# Mediator of RNA polymerase II transcription subunit 13 (SSN2) in Saccharomyces cerevisiae

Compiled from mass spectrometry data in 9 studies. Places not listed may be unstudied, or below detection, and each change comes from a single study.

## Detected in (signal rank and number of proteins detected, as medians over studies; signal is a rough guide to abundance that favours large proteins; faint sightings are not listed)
  cultured cells	no. 3100 of 4500 (3 studies, 2100 to 3100)

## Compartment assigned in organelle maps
  nucleus	yeast cells

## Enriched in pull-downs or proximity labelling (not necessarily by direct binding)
  HA-PUB1 WT pull-down vs background control pull-down — anti-HA pull-downs from Saccharomyces cerevisiae cell lysates — 3.3× (n=5)
  His-Hsc82 pull-down vs untagged strain pull-down — cobalt-affinity pull-downs from UV-irradiated Saccharomyces cerevisiae W303 cells — 2.5× (n=3)

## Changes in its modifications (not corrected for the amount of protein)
  S352 phosphorylation (P38931): starvation vs exponential growth — Saccharomyces cerevisiae BY4741 cells — 4.4× higher (n=2)
  S359 phosphorylation (P38931): nitrogen starvation vs exponential growth, wild type — Saccharomyces cerevisiae wild-type cells grown in synthetic dextrose complete medium — 7.5× lower (n=6)
  S370 phosphorylation (P38931): starvation vs exponential growth — Saccharomyces cerevisiae BY4741 cells — 4.8× lower (n=2)
  S375 phosphorylation (P38931): 8 days of starvation vs exponential growth, both untreated — Saccharomyces cerevisiae cells grown in SD medium — 2.7× lower (n=3)
  S375 phosphorylation (P38931): starvation vs exponential growth — Saccharomyces cerevisiae BY4741 cells — 2.2× lower (n=2)
  S472 phosphorylation (P38931): rim15 deletion vs wild type, both treated with rapamycin for 1 h — Saccharomyces cerevisiae cells grown in synthetic dextrose complete medium — 2× higher (n=3)
  S475 phosphorylation (P38931): rim15 deletion vs wild type, both treated with rapamycin for 1 h — Saccharomyces cerevisiae cells grown in synthetic dextrose complete medium — 2× higher (n=3)
  S608 phosphorylation (P38931): rapamycin for 1 h vs untreated, in npr1 deletion cells — Saccharomyces cerevisiae cells grown in synthetic dextrose complete medium — 2× lower (n=3)
  S674 phosphorylation (P38931): nitrogen starvation vs exponential growth, wild type — Saccharomyces cerevisiae wild-type cells grown in synthetic dextrose complete medium — 1.6× lower (n=6)
  S748 phosphorylation (P38931): nitrogen starvation vs exponential growth, wild type — Saccharomyces cerevisiae wild-type cells grown in synthetic dextrose complete medium — 1.5× higher (n=6)
  S755 phosphorylation (P38931): nitrogen starvation vs exponential growth, wild type — Saccharomyces cerevisiae wild-type cells grown in synthetic dextrose complete medium — 1.7× higher (n=6)
  T453 phosphorylation (P38931): rapamycin for 1 h vs untreated, in npr1 deletion cells — Saccharomyces cerevisiae cells grown in synthetic dextrose complete medium — 1.8× lower (n=3)